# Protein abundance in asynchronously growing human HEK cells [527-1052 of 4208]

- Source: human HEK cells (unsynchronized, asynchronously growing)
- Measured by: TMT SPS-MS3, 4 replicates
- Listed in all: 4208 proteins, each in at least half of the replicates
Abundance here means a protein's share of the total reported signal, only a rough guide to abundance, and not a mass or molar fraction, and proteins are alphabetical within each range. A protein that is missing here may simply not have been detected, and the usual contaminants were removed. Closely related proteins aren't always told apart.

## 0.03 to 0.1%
Symbol,Protein
ABCD3,ATP-binding cassette sub-family D member 3
ABCF2,ATP-binding cassette sub-family F member 2
ABHD10,"Palmitoyl-protein thioesterase ABHD10, mitochondrial"
ACO1,Cytoplasmic aconitate hydratase
ACO2,"Aconitate hydratase, mitochondrial"
ACSL3,Fatty acid CoA ligase Acsl3
ACTR3,Actin-related protein 3
AFG2A,ATPase family gene 2 protein homolog A
AFG3L2,Mitochondrial inner membrane m-AAA protease component AFG3L2
AK2,"Adenylate kinase 2, mitochondrial"
ALDH1B1,"Aldehyde dehydrogenase X, mitochondrial"
ALDH2,"Aldehyde dehydrogenase, mitochondrial"
ALDOC,Fructose-bisphosphate aldolase C
AP1G1,AP-1 complex subunit gamma-1
AP2A1,AP-2 complex subunit alpha-1
AP3D1,AP-3 complex subunit delta-1
AQR,RNA helicase aquarius
ARF4,ADP-ribosylation factor 4
ARF6,ADP-ribosylation factor 6
ARHGDIA,Rho GDP-dissociation inhibitor 1
ARHGEF1,Rho guanine nucleotide exchange factor 1
ARL1,ADP-ribosylation factor-like protein 1
ARL3,ADP-ribosylation factor-like protein 3
ARPC2,Actin-related protein 2/3 complex subunit 2
ATP5F1C,"ATP synthase F(1) complex subunit gamma, mitochondrial"
ATP6V1A,V-type proton ATPase catalytic subunit A
ATP6V1C1,V-type proton ATPase subunit C 1
BAG2,BAG family molecular chaperone regulator 2
BAIAP2,Brain-specific angiogenesis inhibitor 1-associated protein 2
BLMH,Bleomycin hydrolase
BMS1,Ribosome biogenesis protein BMS1 homolog
BZW2,eIF5-mimic protein 1
CA2,Carbonic anhydrase 2
CALU,Calumenin
CAPZB,"Capping protein (Actin filament) muscle Z-line, beta, isoform CRA_d"
CARS1,"Cysteine--tRNA ligase, cytoplasmic"
CAT,Catalase
CCDC47,PAT complex subunit CCDC47
CD2AP,CD2-associated protein
CDC42,Cell division control protein 42 homolog
CEBPZ,CCAAT/enhancer-binding protein zeta
CENPF,Centromere protein F
CFL2,Cofilin-2
CHORDC1,Cysteine and histidine-rich domain-containing protein 1
CISD2,CDGSH iron-sulfur domain-containing protein 2
CLIC1,Chloride intracellular channel protein 1
CLINT1,Clathrin interactor 1
CNN2,Calponin
COPG1,Coatomer subunit gamma-1
COPS2,COP9 signalosome complex subunit 2
COX4I1,"Cytochrome c oxidase subunit 4 isoform 1, mitochondrial"
CPD,Carboxypeptidase D
CPNE2,Copine-2
CRYZ,Quinone oxidoreductase
CSNK1A1,Casein kinase I isoform alpha
CTNNB1,Catenin beta-1
CTPS1,CTP synthase 1
CTSD,Cathepsin D
CTTN,Src substrate cortactin
CUL4A,Cullin-4A
CUL4B,Cullin-4B
CYB5R3,NADH-cytochrome b5 reductase 3
CYRIB,CYFIP-related Rac1 interactor B
DAP3,Small ribosomal subunit protein mS29
DARS2,"Aspartate--tRNA ligase, mitochondrial"
DCTN1,Dynactin subunit 1
DDT,D-dopachrome decarboxylase
DDX10,Probable ATP-dependent RNA helicase DDX10
DDX18,ATP-dependent RNA helicase DDX18
DDX23,Probable ATP-dependent RNA helicase DDX23
DDX24,ATP-dependent RNA helicase DDX24
DDX27,Probable ATP-dependent RNA helicase DDX27
DDX39B,Spliceosome RNA helicase DDX39B
DDX42,ATP-dependent RNA helicase DDX42
DDX47,Probable ATP-dependent RNA helicase DDX47
DECR1,"2,4-dienoyl-CoA reductase [(3E)-enoyl-CoA-producing], mitochondrial"
DHX29,ATP-dependent RNA helicase DHX29
DIS3,Exosome complex exonuclease RRP44
DKC1,H/ACA ribonucleoprotein complex subunit DKC1
DLAT,"Dihydrolipoyllysine-residue acetyltransferase component of pyruvate dehydrogenase complex, mitochondrial"
DNAJA1,DnaJ homolog subfamily A member 1
DNAJA2,DnaJ homolog subfamily A member 2
DNAJC8,DnaJ homolog subfamily C member 8
DNAJC9,DnaJ homolog subfamily C member 9
DNM1L,Dynamin-1-like protein
DOCK7,Dedicator of cytokinesis protein 7
DPP3,Dipeptidyl peptidase 3
DPP9,Dipeptidyl peptidase 9
DSG2,Desmoglein-2
EBNA1BP2,"EBNA1 binding protein 2, isoform CRA_d"
ECHS1,"Enoyl-CoA hydratase, mitochondrial"
EEF1D,Elongation factor 1-delta
EIF2B1,Translation initiation factor eIF2B subunit alpha
EIF3M,Eukaryotic translation initiation factor 3 subunit M
EIF4B,Eukaryotic translation initiation factor 4B
ELAC2,Zinc phosphodiesterase ELAC protein 2
EML4,Echinoderm microtubule-associated protein-like 4
EPHA2,Ephrin type-A receptor 2
EPHX1,Epoxide hydrolase 1
ERCC6L,DNA excision repair protein ERCC-6-like
ERO1A,ERO1-like protein alpha
ERP29,Endoplasmic reticulum resident protein 29
ETFA,"Electron transfer flavoprotein subunit alpha, mitochondrial"
ETFB,Electron transfer flavoprotein subunit beta
EXOC2,Exocyst complex component 2
EXOSC10,Exosome complex component 10
FAM3C,Protein FAM3C
FANCI,Fanconi anemia group I protein
FBL,rRNA 2'-O-methyltransferase fibrillarin
FEN1,Flap endonuclease 1
FH,"Fumarate hydratase, mitochondrial"
FKBP5,Peptidyl-prolyl cis-trans isomerase FKBP5
FTSJ3,pre-rRNA 2'-O-ribose RNA methyltransferase FTSJ3
FUBP1,Far upstream element-binding protein 1
G3BP1,Ras GTPase-activating protein-binding protein 1
GCLC,Glutamate--cysteine ligase catalytic subunit
GEMIN4,Gem-associated protein 4
GFM1,"Elongation factor G, mitochondrial"
GGH,Gamma-glutamyl hydrolase
GLG1,Golgi apparatus protein 1
GNAS,Guanine nucleotide-binding protein G(s) subunit alpha isoforms XLas
GOPC,Golgi-associated PDZ and coiled-coil motif-containing protein
GRPEL1,"GrpE protein homolog 1, mitochondrial"
GSPT1,Eukaryotic peptide chain release factor GTP-binding subunit ERF3A
GSR,"Glutathione reductase, mitochondrial"
H3-3A,Histone H3.3
H3BNC9,Cytoplasmic polyadenylation element-binding protein 1
HADHB,"Trifunctional enzyme subunit beta, mitochondrial"
HARS1,"Histidine--tRNA ligase, cytoplasmic"
HBS1L,HBS1-like protein
HDGFL2,Hepatoma-derived growth factor-related protein 2
HK1,Hexokinase-1
HMOX2,Heme oxygenase 2
HNRNPA3,Heterogeneous nuclear ribonucleoprotein A3
HNRNPH1,Heterogeneous nuclear ribonucleoprotein H
HNRNPH3,Heterogeneous nuclear ribonucleoprotein H3
HNRNPUL2,Heterogeneous nuclear ribonucleoprotein U-like protein 2
HP1BP3,Heterochromatin protein 1-binding protein 3
HPRT1,Hypoxanthine-guanine phosphoribosyltransferase
HSPA4L,Heat shock 70 kDa protein 4L
HSPE1-MOB4,HSPE1-MOB4 readthrough
HUWE1,E3 ubiquitin-protein ligase HUWE1
IDH3B,Isocitrate dehydrogenase
IGF2BP2,Insulin-like growth factor 2 mRNA-binding protein 2
IGF2R,Cation-independent mannose-6-phosphate receptor
ILF2,Interleukin enhancer-binding factor 2
IST1,IST1 homolog
ITPA,Inosine triphosphate pyrophosphatase
ITPR3,"Inositol 1,4,5-trisphosphate-gated calcium channel ITPR3"
KARS1,Lysine--tRNA ligase
KDM3B,Lysine-specific demethylase 3B
KRR1,KRR1 small subunit processome component homolog
KRT19,"Keratin, type I cytoskeletal 19"
LAP3,Cytosol aminopeptidase
LSM4,U6 snRNA-associated Sm-like protein LSm4
LYAR,Cell growth-regulating nucleolar protein
LYPLA1,Acyl-protein thioesterase 1
MACF1,"Microtubule-actin cross-linking factor 1, isoforms 1/2/3/5"
MAGED2,Melanoma-associated antigen D2
MANF,Mesencephalic astrocyte-derived neurotrophic factor
MAPRE1,Microtubule-associated protein RP/EB family member 1
MAT2A,S-adenosylmethionine synthase isoform type-2
MAT2B,Methionine adenosyltransferase 2 subunit beta
MCM2,DNA replication licensing factor MCM2
MCM6,DNA replication licensing factor MCM6
MCM7,DNA replication licensing factor MCM7
MCMBP,Mini-chromosome maintenance complex-binding protein
METAP1,Methionine aminopeptidase 1
METAP2,Methionine aminopeptidase 2
MGME1,Mitochondrial genome maintenance exonuclease 1
MIF,Macrophage migration inhibitory factor
MRPS22,Small ribosomal subunit protein mS22
MRTO4,mRNA turnover protein 4 homolog
MTDH,Protein LYRIC
MYBBP1A,Myb-binding protein 1A
MYL12A,Myosin regulatory light chain 12A
MYO1B,Unconventional myosin-Ib
MYO6,Unconventional myosin-VI
MYOF,Myoferlin
NAA10,N-alpha-acetyltransferase 10
NAMPT,Nicotinamide phosphoribosyltransferase
NAP1L1,Nucleosome assembly protein 1-like 1
NASP,Nuclear autoantigenic sperm protein
NAXE,NAD(P)H-hydrate epimerase
NCAPD2,Condensin complex subunit 1
NCKAP1,Nck-associated protein 1
NDUFA4,Cytochrome c oxidase subunit NDUFA4
NDUFS2,"NADH dehydrogenase [ubiquinone] iron-sulfur protein 2, mitochondrial"
NDUFV1,"NADH dehydrogenase [ubiquinone] flavoprotein 1, mitochondrial"
NHERF1,Na(+)/H(+) exchange regulatory cofactor NHE-RF1
NIT2,Omega-amidase NIT2
NLN,"Neurolysin, mitochondrial"
NMT1,Glycylpeptide N-tetradecanoyltransferase 1
NOC3L,Nucleolar complex protein 3 homolog
NPLOC4,Nuclear protein localization protein 4 homolog
NT5DC1,5'-nucleotidase domain-containing protein 1
NUMA1,Nuclear mitotic apparatus protein 1
NUP155,Nuclear pore complex protein Nup155
NUP205,Nuclear pore complex protein Nup205
NUP210,Nuclear pore membrane glycoprotein 210
NUP214,Nuclear pore complex protein Nup214
NUP50,Nuclear pore complex protein Nup50
NUP98,Nuclear pore complex protein Nup98-Nup96
OAT,"Ornithine aminotransferase, mitochondrial"
OGA,Protein O-GlcNAcase
OGDH,2-oxoglutarate dehydrogenase complex component E1
OGT,UDP-N-acetylglucosamine--peptide N-acetylglucosaminyltransferase 110 kDa subunit
OPA1,"Dynamin-like GTPase OPA1, mitochondrial"
OSBPL8,Oxysterol-binding protein-related protein 8
OXCT1,"Succinyl-CoA:3-ketoacid coenzyme A transferase 1, mitochondrial"
PACSIN2,Protein kinase C and casein kinase substrate in neurons protein 2
PAK1,Serine/threonine-protein kinase PAK 1
PDE12,"2',5'-phosphodiesterase 12"
PDHA1,"Pyruvate dehydrogenase E1 component subunit alpha, somatic form, mitochondrial"
PDIA6,Protein disulfide-isomerase A6
PDLIM5,PDZ and LIM domain protein 5
PFKL,"ATP-dependent 6-phosphofructokinase, liver type"
PGM2,Phosphopentomutase
PHF6,PHD finger protein 6
PLCB3,"1-phosphatidylinositol 4,5-bisphosphate phosphodiesterase beta-3"
PLPBP,Pyridoxal phosphate homeostasis protein
PLS1,Plastin-1
PMM2,Phosphomannomutase 2
PMPCA,Mitochondrial-processing peptidase subunit alpha
PMPCB,Mitochondrial-processing peptidase subunit beta
PNPT1,"Polyribonucleotide nucleotidyltransferase 1, mitochondrial"
POLR1A,DNA-directed RNA polymerase I subunit RPA1
POLR2A,DNA-directed RNA polymerase II subunit RPB1
POLR2B,DNA-directed RNA polymerase II subunit RPB2
PPAT,Amidophosphoribosyltransferase
PPFIBP1,Liprin-beta-1
PPM1G,Protein phosphatase 1G
PPP1R7,Protein phosphatase 1 regulatory subunit 7
PPP5C,Serine/threonine-protein phosphatase 5
PPP6C,Serine/threonine-protein phosphatase 6 catalytic subunit
PRDX5,"Peroxiredoxin-5, mitochondrial"
PRIM1,DNA primase small subunit
PRPF31,U4/U6 small nuclear ribonucleoprotein Prp31
PRPF38A,Pre-mRNA-splicing factor 38A
PRPF4,U4/U6 small nuclear ribonucleoprotein Prp4
PRPF40A,Pre-mRNA-processing factor 40 homolog A
PRPS2,Ribose-phosphate pyrophosphokinase 2
PSIP1,PC4 and SFRS1-interacting protein
PSMA1,Proteasome subunit alpha type-1
PSMA3,Proteasome subunit alpha type-3
PSMA5,Proteasome subunit alpha type-5
PSMB4,Proteasome subunit beta type-4
PSMB5,Proteasome subunit beta type-5
PSMD3,26S proteasome non-ATPase regulatory subunit 3
PSMD7,26S proteasome non-ATPase regulatory subunit 7
PTMS,Parathymosin
PTPN1,Tyrosine-protein phosphatase non-receptor type 1
PUM3,Pumilio homolog 3
PYCR1,"Pyrroline-5-carboxylate reductase 1, mitochondrial"
QARS1,Glutamine--tRNA ligase
QDPR,Dihydropteridine reductase
RAB2B,Ras-related protein Rab-2B
RAB3GAP1,Rab3 GTPase-activating protein catalytic subunit
RAB5C,Ras-related protein Rab-5C
RAD23B,UV excision repair protein RAD23 homolog B
RALY,RNA-binding protein Raly
RAP1GDS1,Rap1 GTPase-GDP dissociation stimulator 1
RBBP4,Histone-binding protein RBBP4
RBM17,Splicing factor 45
RBM19,Probable RNA-binding protein 19
RBM39,RNA-binding protein 39
RFC4,Replication factor C subunit 4
RHOC,Rho-related GTP-binding protein RhoC
RIOX2,Ribosomal oxygenase 2
RMDN1,Regulator of microtubule dynamics protein 1
RNPEP,Aminopeptidase B
RPAP3,RNA polymerase II-associated protein 3
RPL13,Large ribosomal subunit protein eL13
RPL18,60S ribosomal protein L18
RPL28,60S ribosomal protein L28
RPL30,Large ribosomal subunit protein eL30
RPL35A,Large ribosomal subunit protein eL33
RPL36A,60S ribosomal protein L36a
RPL7L1,Ribosomal protein uL30-like
RPLP2,Large ribosomal subunit protein P2
RPS12,Small ribosomal subunit protein eS12
RPS20,Small ribosomal subunit protein uS10
RPS23,Small ribosomal subunit protein uS12
RPS24,Small ribosomal subunit protein eS24
RPS25,Small ribosomal subunit protein eS25
RPS5,40S ribosomal protein S5
RPS7,Small ribosomal subunit protein eS7
RRM1,Ribonucleoside-diphosphate reductase large subunit
RRM2,Ribonucleoside-diphosphate reductase subunit M2
SAFB,Scaffold attachment factor B1
SAR1B,Small COPII coat GTPase SAR1B
SBDS,Ribosome maturation protein SBDS
SCARB2,Lysosome membrane protein 2
SCFD1,Sec1 family domain-containing protein 1
SDAD1,Protein SDA1 homolog
SEPTIN2,Septin-2
SEPTIN9,Septin-9
SET,Protein SET
SF3A3,Splicing factor 3A subunit 3
SHMT1,"Serine hydroxymethyltransferase, cytosolic"
SKP1,S-phase kinase-associated protein 1
SMARCA1,Probable global transcription activator SNF2L1
SMC2,Structural maintenance of chromosomes protein 2
SMS,Spermine synthase
SMU1,WD40 repeat-containing protein SMU1
SNRPA,U1 small nuclear ribonucleoprotein A
SNRPD2,Small nuclear ribonucleoprotein Sm D2
SNX1,Sorting nexin-1
SON,Protein SON
SORD,Sorbitol dehydrogenase
SRP54,Signal recognition particle subunit SRP54
SRP9,Signal recognition particle 9 kDa protein
SRPRB,Signal recognition particle receptor subunit beta
SRRM2,Serine/arginine repetitive matrix protein 2
SRRT,Serrate RNA effector molecule homolog
SRSF4,Serine/arginine-rich splicing factor 4
SUCLG2,"Succinate--CoA ligase [GDP-forming] subunit beta, mitochondrial"
SUPT5H,Transcription elongation factor SPT5
SYMPK,Symplekin
TBCE,Tubulin-specific chaperone E
TBL3,Transducin beta-like protein 3
TCEA1,Transcription elongation factor A protein 1
TCF25,Ribosome quality control complex subunit TCF25
TECR,Very-long-chain enoyl-CoA reductase
THOP1,Thimet oligopeptidase
THRAP3,Thyroid hormone receptor-associated protein 3
TLN2,Talin-2
TMED10,Transmembrane emp24 domain-containing protein 10
TMEM33,Transmembrane protein 33
TMPO,"Lamina-associated polypeptide 2, isoform alpha"
TMX1,Thioredoxin-related transmembrane protein 1
TOMM40,Mitochondrial import receptor subunit TOM40 homolog
TOP2A,DNA topoisomerase 2-alpha
TP53BP1,TP53-binding protein 1
TPM4,Tropomyosin alpha-4 chain
TPP2,Tripeptidyl-peptidase 2
TRIM33,E3 ubiquitin-protein ligase TRIM33
TRRAP,Transformation/transcription domain-associated protein
TSR1,Pre-rRNA-processing protein TSR1 homolog
TTLL12,Tubulin--tyrosine ligase-like protein 12
TUBB,Tubulin beta chain
TUBB4B,Tubulin beta-4B chain
TXLNA,Alpha-taxilin
TXNL1,Thioredoxin-like protein 1
U2AF2,Splicing factor U2AF 65 kDa subunit
U2SURP,U2 snRNP-associated SURP motif-containing protein
UBAP2L,Ubiquitin-associated protein 2-like
UBE2I,SUMO-conjugating enzyme UBC9
UBE2L3,Ubiquitin-conjugating enzyme E2 L3
UBE2N,Ubiquitin-conjugating enzyme E2 N
UBTF,Nucleolar transcription factor 1
UCHL5,Ubiquitin carboxyl-terminal hydrolase
UNC45A,Protein unc-45 homolog A
UQCRC2,"Cytochrome b-c1 complex subunit 2, mitochondrial"
USO1,General vesicular transport factor p115
USP10,Ubiquitin carboxyl-terminal hydrolase 10
USP14,Ubiquitin carboxyl-terminal hydrolase 14
USP39,Ubiquitin carboxyl-terminal hydrolase 39
UTP20,Small subunit processome component 20 homolog
VBP1,Prefoldin subunit 3
VRK1,Serine/threonine-protein kinase VRK1
WDR3,WD repeat-containing protein 3
XPO5,Exportin-5
XRN2,5'-3' exoribonuclease 2
YWHAH,14-3-3 protein eta
YWHAQ,14-3-3 protein theta
ZYX,Zyxin

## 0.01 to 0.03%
Symbol,Protein name
A0A1B0GUL7,Uncharacterized protein
ABCF1,ATP-binding cassette sub-family F member 1
ACADM,"Acyl-Coenzyme A dehydrogenase, C-4 to C-12 straight chain, isoform CRA_a"
ACOT9,"Acyl-coenzyme A thioesterase 9, mitochondrial"
ACTL6A,Actin-like protein 6A
AGL,Glycogen debranching enzyme
AHCYL2,Adenosylhomocysteinase 3
AK1,Adenylate kinase isoenzyme 1
AK3,"GTP:AMP phosphotransferase AK3, mitochondrial"
ANP32A,Acidic leucine-rich nuclear phosphoprotein 32 family member A
ANXA4,Annexin A4
AP1B1,AP-1 complex subunit beta-1
APEH,Acylamino-acid-releasing enzyme
APRT,Adenine phosphoribosyltransferase
ARHGAP18,Rho GTPase-activating protein 18
ARL2,ADP-ribosylation factor-like protein 2
ATXN2L,Ataxin-2-like protein
BCAP31,B-cell receptor-associated protein 31
BCLAF1,Bcl-2-associated transcription factor 1
BPNT1,"3'(2'),5'-bisphosphate nucleotidase 1"
BRD4,Bromodomain-containing protein 4
BYSL,Bystin
CD9,Tetraspanin
CDV3,Protein CDV3 homolog
CHAMP1,Chromosome alignment-maintaining phosphoprotein 1
CHCHD3,MICOS complex subunit
CLPX,"ATP-dependent clpX-like chaperone, mitochondrial"
CLUH,Clustered mitochondria protein homolog
CPT2,"Carnitine O-palmitoyltransferase 2, mitochondrial"
CRKL,Crk-like protein
CSTB,Cystatin-B
CSTF2T,Cleavage stimulation factor subunit 2 tau variant
DCTN2,Dynactin subunit 2
DDX6,Probable ATP-dependent RNA helicase DDX6
DHX8,ATP-dependent RNA helicase DHX8
DNAJC3,DnaJ homolog subfamily C member 3
DNMBP,Dynamin-binding protein
DRAP1,Dr1-associated corepressor
ECH1,"Delta(3,5)-Delta(2,4)-dienoyl-CoA isomerase, mitochondrial"
EIF2A,Eukaryotic translation initiation factor 2A
EIF3H,Eukaryotic translation initiation factor 3 subunit H
ESF1,ESF1 homolog
ESYT1,Extended synaptotagmin-1
FANCD2,Fanconi anemia group D2 protein
FECH,"Ferrochelatase, mitochondrial"
FERMT2,Fermitin family homolog 2
FLOT2,Flotillin-2
GALK1,Galactokinase
GBE1,"1,4-alpha-glucan-branching enzyme"
GBF1,Golgi-specific brefeldin A-resistance guanine nucleotide exchange factor 1
GNL3,Guanine nucleotide-binding protein-like 3
GNPDA1,Glucosamine-6-phosphate deaminase 1
GSS,Glutathione synthetase
HMGB2,High mobility group protein B2
HMGN1,Non-histone chromosomal protein HMG-14
HNRNPA0,Heterogeneous nuclear ribonucleoprotein A0
HSPA14,Heat shock 70 kDa protein 14
HTATIP2,Protein HTATIP2
IK,Protein Red
IMPDH1,Inosine-5'-monophosphate dehydrogenase 1
ITGA2,Integrin alpha-2
ITGA6,Integrin alpha-6
KIF11,Kinesin-like protein KIF11
KIF1BP,KIF1-binding protein
KPNA3,Importin subunit alpha-4
LCMT1,Leucine carboxyl methyltransferase 1
MAP1S,Microtubule-associated protein 1S
MARS1,"Methionine--tRNA ligase, cytoplasmic"
ME1,NADP-dependent malic enzyme
MED12,Mediator of RNA polymerase II transcription subunit 12
MOGS,Mannosyl-oligosaccharide glucosidase
MOV10,Helicase MOV-10
MPHOSPH10,U3 small nucleolar ribonucleoprotein protein MPP10
MRPL11,Large ribosomal subunit protein uL11m
MRPS23,Small ribosomal subunit protein mS23
MSH2,DNA mismatch repair protein
MSI2,RNA-binding protein Musashi homolog 2
MTA2,Metastasis-associated protein MTA2
MTAP,S-methyl-5'-thioadenosine phosphorylase
MYDGF,Myeloid-derived growth factor
MYL6,Myosin light polypeptide 6
NELFB,Negative elongation factor B
NELFCD,Negative elongation factor C/D
NIP7,60S ribosome subunit biogenesis protein NIP7 homolog
NMD3,60S ribosomal export protein NMD3
NUDT21,Cleavage and polyadenylation specificity factor subunit 5
NUP54,Nucleoporin p54
PAPOLA,Poly(A) polymerase alpha
PCMT1,Protein-L-isoaspartate O-methyltransferase
PEDS1-UBE2V1,HCG2044781
PFDN6,Prefoldin subunit 6
PGLS,6-phosphogluconolactonase
PITPNB,Phosphatidylinositol transfer protein beta isoform
PKN2,Serine/threonine-protein kinase N2
PLOD2,"Procollagen-lysine,2-oxoglutarate 5-dioxygenase 2"
POLR2L,"DNA-directed RNA polymerases I, II, and III subunit RPABC5"
POP1,Ribonucleases P/MRP protein subunit POP1
POR,NADPH--cytochrome P450 reductase
PPME1,Protein phosphatase methylesterase 1
PPP1R12A,Protein phosphatase 1 regulatory subunit 12A
PRKAR1A,cAMP-dependent protein kinase type I-alpha regulatory subunit
PRPF19,Pre-mRNA-processing factor 19
PRPF3,U4/U6 small nuclear ribonucleoprotein Prp3
PRPF6,Pre-mRNA-processing factor 6
PRRC2C,Protein PRRC2C
PSPC1,Paraspeckle component 1
PTER,N-acetyltaurine hydrolase
PTGES2,Prostaglandin E synthase 2
RAB14,Ras-related protein Rab-14
RAB1A,Ras-related protein Rab-1A
RAB6B,Ras-related protein Rab-6B
RALB,Ras-related protein Ral-B
RAVER1,Ribonucleoprotein PTB-binding 1
RBM12,RNA-binding protein 12
RBM14,RNA-binding protein 14
RBM26,RNA-binding protein 26
RMDN3,Regulator of microtubule dynamics protein 3
RPL26,Large ribosomal subunit protein uL24
RPL35,Large ribosomal subunit protein uL29
RPS11,Small ribosomal subunit protein uS17
RPS16,Small ribosomal subunit protein uS9
RPS6,Small ribosomal subunit protein eS6
RRP12,RRP12-like protein
SAMM50,Sorting and assembly machinery component 50 homolog
SAP30BP,SAP30-binding protein
SARS2,"Serine--tRNA ligase, mitochondrial"
SART3,"Spliceosome associated factor 3, U4/U6 recycling protein"
SEPTIN7,Septin-7
SF3A2,Splicing factor 3A subunit 2
SIN3A,Paired amphipathic helix protein Sin3a
SMCHD1,Structural maintenance of chromosomes flexible hinge domain-containing protein 1
SPR,Sepiapterin reductase
SRP72,Signal recognition particle subunit SRP72
SRSF11,Serine/arginine-rich splicing factor 11
STAT3,Signal transducer and activator of transcription 3
STK39,STE20/SPS1-related proline-alanine-rich protein kinase
STMN1,Stathmin
SUGT1,Protein SGT1 homolog
TBCD,Tubulin-specific chaperone D
TBRG4,FAST kinase domain-containing protein 4
THUMPD1,THUMP domain-containing protein 1
THUMPD3,tRNA (guanine(6)-N(2))-methyltransferase THUMP3
TIAL1,Nucleolysin TIAR
TMEM214,Transmembrane protein 214
TOMM34,Mitochondrial import receptor subunit TOM34
TPD52L2,Tumor protein D54
TPX2,Targeting protein for Xklp2
TRMT5,tRNA (guanine(37)-N(1))-methyltransferase
TSFM,"Elongation factor Ts, mitochondrial"
TSG101,Tumor susceptibility gene 101 protein
TSNAX,Translin-associated protein X
U2AF1,Splicing factor U2AF 35 kDa subunit
UMPS,Uridine 5'-monophosphate synthase
UTP14A,U3 small nucleolar RNA-associated protein 14 homolog A
VPS4B,Vacuolar protein sorting-associated protein 4B
WARS1,"Tryptophan--tRNA ligase, cytoplasmic"
WDR12,Ribosome biogenesis protein WDR12
YLPM1,YLP motif-containing protein 1
ZC3H11A,Zinc finger CCCH domain-containing protein 11A